# GM3 24:0

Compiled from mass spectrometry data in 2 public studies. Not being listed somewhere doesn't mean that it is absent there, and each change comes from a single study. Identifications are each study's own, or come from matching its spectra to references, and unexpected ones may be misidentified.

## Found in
* epididymal adipose tissue (Mus musculus)	1 study
* entorhinal cortex (Mus musculus)	1 study
* primary visual cortex (Mus musculus)	1 study